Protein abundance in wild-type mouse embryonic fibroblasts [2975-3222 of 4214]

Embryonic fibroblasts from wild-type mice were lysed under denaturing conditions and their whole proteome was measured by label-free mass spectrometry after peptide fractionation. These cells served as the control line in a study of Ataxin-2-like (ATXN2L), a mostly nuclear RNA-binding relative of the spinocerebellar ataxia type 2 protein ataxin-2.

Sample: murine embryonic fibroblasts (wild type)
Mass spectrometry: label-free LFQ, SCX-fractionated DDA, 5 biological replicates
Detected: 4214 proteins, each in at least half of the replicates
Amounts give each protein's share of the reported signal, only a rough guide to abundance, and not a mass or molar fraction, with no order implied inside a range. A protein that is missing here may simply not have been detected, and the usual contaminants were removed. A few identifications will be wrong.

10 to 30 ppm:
gene	description
Abr	Active breakpoint cluster region-related protein
Acap2	Arf-GAP with coiled-coil, ANK repeat and PH domain-containing protein 2
Acy1	Aminoacylase-1
Adam10	Disintegrin and metalloproteinase domain-containing protein 10
Adam9	Disintegrin and metalloproteinase domain-containing protein 9
Adi1	Acireductone dioxygenase
Ado	2-aminoethanethiol dioxygenase
Anapc13	Anaphase-promoting complex subunit 13
Apbb2	Amyloid beta precursor protein binding family B member 2
Apoe	Apolipoprotein E
Arhgap10	Rho GTPase-activating protein 10
Asrgl1	Isoaspartyl peptidase/L-asparaginase
Atf7ip	Activating transcription factor 7-interacting protein 1
Atp1b1	Sodium/potassium-transporting ATPase subunit beta-1
Aup1	Lipid droplet-regulating VLDL assembly factor AUP1
Bcl10	B-cell lymphoma/leukemia 10
Bdh1	D-beta-hydroxybutyrate dehydrogenase, mitochondrial
Bid	BH3-interacting domain death agonist
Bloc1s2	Biogenesis of lysosome-related organelles complex 1 subunit 2
Bola1	BolA-like protein 1
Brd4	Bromodomain-containing protein 4
C1qb	Complement C1q subcomponent subunit B
Cc2d1a	Coiled-coil and C2 domain-containing protein 1A
Ccnd2	G1/S-specific cyclin-D2
Cdc34	Ubiquitin-conjugating enzyme E2 R1
Cdk11b	Cyclin-dependent kinase 11B
Cdk16	Cyclin-dependent kinase 16
Cdkn2aip	CDKN2A-interacting protein
Cfap36	Cilia- and flagella-associated protein 36
Chchd4	Mitochondrial intermembrane space import and assembly protein 40
Chmp6	Charged multivesicular body protein 6
Cln5	Bis(monoacylglycero)phosphate synthase CLN5
Cmas	N-acylneuraminate cytidylyltransferase
Cmtr1	Cap-specific mRNA (nucleoside-2'-O-)-methyltransferase 1
Cnrip1	CB1 cannabinoid receptor-interacting protein 1
Cog7	Conserved oligomeric Golgi complex subunit 7
Commd4	COMM domain-containing protein 4
Coq8b	Atypical kinase COQ8B, mitochondrial
Coro7	Coronin-7
Csnk1d/Csnk1e	Casein kinase I isoform delta
Cstf1	Cleavage stimulation factor subunit 1
Cux1	Homeobox protein cut-like 1
D17h6s53e	Uncharacterized protein C6orf47 homolog
Ddr2	Discoidin domain-containing receptor 2
Ddx54	ATP-dependent RNA helicase DDX54
Dera	Deoxyribose-phosphate aldolase
Dhx29	ATP-dependent RNA helicase DHX29
Dip2b	Disco-interacting protein 2 homolog B
Dnajc19	Mitochondrial import inner membrane translocase subunit TIM14
Dnajc9	DnaJ homolog subfamily C member 9
Dnm1	Dynamin-1
Dnph1	5-hydroxymethyl-dUMP N-hydrolase
Dnttip2	Deoxynucleotidyltransferase terminal-interacting protein 2
Dock11	Dedicator of cytokinesis protein 11
Dpp8	Dipeptidyl peptidase 8
Dst	Dystonin
Ece1	Endothelin-converting enzyme 1
Ecm1	Extracellular matrix protein 1
Eef1akmt1	EEF1A lysine methyltransferase 1
Eif2d	Eukaryotic translation initiation factor 2D
Eif2s3y	Eukaryotic translation initiation factor 2 subunit 3, Y-linked
Eif4e2	Eukaryotic translation initiation factor 4E type 2
Eloa	Elongin-A
Elp2	Elongator complex protein 2
Elp3	Elongator complex protein 3
Epn1	Epsin-1
Epn2	Epsin-2
Exoc1	Exocyst complex component 1
F2r	Proteinase-activated receptor 1
Fabp4	Fatty acid-binding protein, adipocyte
Faf1	FAS-associated factor 1
Fap	Prolyl endopeptidase FAP
Fcgr2	Low affinity immunoglobulin gamma Fc region receptor II
Fcsk	L-fucose kinase
Fkbp5	Peptidyl-prolyl cis-trans isomerase FKBP5
Fn3krp	Ketosamine-3-kinase
Fnbp1l	Formin-binding protein 1-like
Fntb	Protein farnesyltransferase subunit beta
Fut11	GDP-fucose protein O-fucosyltransferase 4
Gdpd1	Lysophospholipase D GDPD1
Gga2	ADP-ribosylation factor-binding protein GGA2
Gigyf2	GRB10-interacting GYF protein 2
Gk	Glycerol kinase
Gne	Bifunctional UDP-N-acetylglucosamine 2-epimerase/N-acetylmannosamine kinase
Gopc	Golgi-associated PDZ and coiled-coil motif-containing protein
Gpc6	Glypican-6
Grwd1	Glutamate-rich WD repeat-containing protein 1
Gtf2e1	General transcription factor IIE subunit 1
Hdac2	Histone deacetylase 2
Hddc2	5'-deoxynucleotidase HDDC2
Heatr5b	HEAT repeat-containing protein 5B
Hspa4l	Heat shock 70 kDa protein 4L
Hspbap1	HSPB1-associated protein 1
Ifi204	Interferon-activable protein 204
Impdh1	Inosine-5'-monophosphate dehydrogenase 1
Ints9	Integrator complex subunit 9
Isyna1	Inositol-3-phosphate synthase 1
Larp4	La-related protein 4
Larp7	La-related protein 7
Ldah	Lipid droplet-associated hydrolase
Ldb3	LIM domain-binding protein 3
Lias	Lipoyl synthase, mitochondrial
Loxl3	Lysyl oxidase homolog 3
Lrrc8c	Volume-regulated anion channel subunit LRRC8C
Lrrfip2	Leucine-rich repeat flightless-interacting protein 2
Lsg1	Large subunit GTPase 1 homolog
Maged1	Melanoma-associated antigen D1
Manba	Beta-mannosidase
Mcee	Methylmalonyl-CoA epimerase, mitochondrial
Mcmbp	Mini-chromosome maintenance complex-binding protein
Mien1	Migration and invasion enhancer 1
Mrpl16	Large ribosomal subunit protein uL16m
Mrpl19	Large ribosomal subunit protein bL19m
Mrpl21	Large ribosomal subunit protein bL21m
Mrpl45	Large ribosomal subunit protein mL45
Mrps16	Small ribosomal subunit protein bS16m
Mrps27	Small ribosomal subunit protein mS27
Mrps30	Large ribosomal subunit protein mL65
Mrps5	Small ribosomal subunit protein uS5m
Mtmr6	Phosphatidylinositol-3,5-bisphosphate 3-phosphatase MTMR6
Naa11	N-alpha-acetyltransferase 11
Naa25	N-alpha-acetyltransferase 25, NatB auxiliary subunit
Naa35	N-alpha-acetyltransferase 35, NatC auxiliary subunit
Nab2	NGFI-A-binding protein 2
Nacad	NAC-alpha domain-containing protein 1
Nbeal1	Neurobeachin like 1
Ncapd2	Condensin complex subunit 1
Ncaph	Condensin complex subunit 2
Nceh1	Neutral cholesterol ester hydrolase 1
Ndufaf7	Protein arginine methyltransferase NDUFAF7, mitochondrial
Necap1	Adaptin ear-binding coat-associated protein 1
Nit1	Deaminated glutathione amidase
Nop16	Nucleolar protein 16
Nt5dc3	5'-nucleotidase domain-containing protein 3
Ntan1	Protein N-terminal asparagine amidohydrolase
Pacs1	Phosphofurin acidic cluster sorting protein 1
Paf1	RNA polymerase II-associated factor 1 homolog
Papola	Poly(A) polymerase alpha
Parn	Poly(A)-specific ribonuclease PARN
Pbx1	Pre-B-cell leukemia transcription factor 1
Pcyt2	Ethanolamine-phosphate cytidylyltransferase
Pdcd2	Programmed cell death protein 2
Pdcl	Phosducin-like protein
Pds5a	Sister chromatid cohesion protein PDS5 homolog A
Pelp1	Proline-, glutamic acid- and leucine-rich protein 1
Phlda3	Pleckstrin homology-like domain family A member 3
Pi4ka	Phosphatidylinositol 4-kinase alpha
Pigs	GPI-anchor transamidase component PIGS
Pik3r4	Phosphoinositide 3-kinase regulatory subunit 4
Pkd2	Polycystin-2
Poglut2	Protein O-glucosyltransferase 2
Pole3	DNA polymerase epsilon subunit 3
Polr1c	DNA-directed RNA polymerases I and III subunit RPAC1
Polr2c	DNA-directed RNA polymerase II subunit RPB3
Pon3	Serum paraoxonase/lactonase 3
Ppil3	Peptidyl-prolyl cis-trans isomerase-like 3
Ppp1r12b	Protein phosphatase 1 regulatory subunit 12B
Ppp1r21	Protein phosphatase 1 regulatory subunit 21
Ppp2r5c	Serine/threonine-protein phosphatase 2A 56 kDa regulatory subunit gamma isoform
Prkca	Protein kinase C alpha type
Prrc2b	Protein PRRC2B
Prss23	Serine protease 23
Prune1	Exopolyphosphatase PRUNE1
Psmb8	Proteasome subunit beta type-8
Psmf1	Proteasome inhibitor PI31 subunit
Ptgs2	Prostaglandin G/H synthase 2
Ptn	Pleiotrophin
Ptprj	Receptor-type tyrosine-protein phosphatase eta
Pum1	Pumilio homolog 1
Pum2	Pumilio homolog 2
Pus7	Pseudouridylate synthase 7 homolog
Rab12	Ras-related protein Rab-12
Rab2b	Ras-related protein Rab-2B
Rab32	Ras-related protein Rab-32
Rab33b	Ras-related protein Rab-33B
Rab4a	Ras-related protein Rab-4A
Rabep2	Rab GTPase-binding effector protein 2
Rabggta	Geranylgeranyl transferase type-2 subunit alpha
Rad21	Double-strand-break repair protein rad21 homolog
Rchy1	RING finger and CHY zinc finger domain-containing protein 1
Rcor1	REST corepressor 1
Reps1	RalBP1-associated Eps domain-containing protein 1
Rilpl1	RILP-like protein 1
Rint1	RAD50-interacting protein 1
Ripor1	Rho family-interacting cell polarization regulator 1
Rnf14	E3 ubiquitin-protein ligase RNF14
Rpap3	RNA polymerase II-associated protein 3
Rrp7a	Ribosomal RNA-processing protein 7 homolog A
Rufy2	RUN and FYVE domain-containing protein 2
Seh1l	Nucleoporin SEH1
Sfr1	Swi5-dependent recombination DNA repair protein 1 homolog
Sgcd	Delta-sarcoglycan
Sirt2	NAD-dependent protein deacetylase sirtuin-2
Slc27a4	Long-chain fatty acid transport protein 4
Slc38a10	Solute carrier family 38 member 10
Slc39a10	Zinc transporter ZIP10
Slc9a1	Sodium/hydrogen exchanger 1
Slit2	Slit homolog 2 protein
Smarca4	SWI/SNF-related matrix-associated actin-dependent regulator of chromatin subfamily A member 4
Smchd1	Structural maintenance of chromosomes flexible hinge domain-containing protein 1
Smndc1	Survival of motor neuron-related-splicing factor 30
Snx30	Sorting nexin-30
Spats2	Spermatogenesis-associated serine-rich protein 2
Srsf4	Serine/arginine-rich splicing factor 4
Stat6	Signal transducer and transcription activator 6
Sting1	Stimulator of interferon genes protein
Sun2	SUN domain-containing protein 2
Tap2	Antigen peptide transporter 2
Tbc1d10b	TBC1 domain family member 10B
Tbc1d2b	TBC1 domain family member 2B
Tbc1d8b	TBC1 domain family member 8B
Tbce	Tubulin-specific chaperone E
Tbcel	Tubulin-specific chaperone cofactor E-like protein
Tbrg4	FAST kinase domain-containing protein 4
Tmem126a	Transmembrane protein 126A
Tmem59	Transmembrane protein 59
Tor1b	Torsin-1B
Tp53bp1	TP53-binding protein 1
Tprkb	EKC/KEOPS complex subunit Tprkb
Trappc8	Trafficking protein particle complex 8
Trim32	E3 ubiquitin-protein ligase TRIM32
Trip10	Cdc42-interacting protein 4
Trip4	Activating signal cointegrator 1
Trmt10c	tRNA methyltransferase 10 homolog C
Trmt6	tRNA (adenine(58)-N(1))-methyltransferase non-catalytic subunit TRM6
Txnip	Thioredoxin-interacting protein
Txnl4a	Thioredoxin-like protein 4A
Uap1	UDP-N-acetylhexosamine pyrophosphorylase
Ube2j1	Ubiquitin-conjugating enzyme E2 J1
Ube4a	Ubiquitin conjugation factor E4 A
Ubqln4	Ubiquilin-4
Uggt2	UDP-glucose:glycoprotein glucosyltransferase 1
Unc119b	Protein unc-119 homolog B
Upf2	Regulator of nonsense transcripts 2
Uprt	Uracil phosphoribosyltransferase homolog
Use1	Vesicle transport protein USE1
Usp19	Ubiquitin carboxyl-terminal hydrolase 19
Usp28	Ubiquitin carboxyl-terminal hydrolase 28
Utp15	U3 small nucleolar RNA-associated protein 15 homolog
Utp20	Small subunit processome component 20 homolog
Vps33a	Vacuolar protein sorting-associated protein 33A
Vrk2	Serine/threonine-protein kinase VRK2
Wdr37	WD repeat-containing protein 37
Wnk2	Serine/threonine-protein kinase WNK2
Yy1	Transcriptional repressor protein YY1
Zc3hc1	Zinc finger C3HC-type protein 1
Zfand6	AN1-type zinc finger protein 6
Zmat3	Zinc finger matrin-type protein 3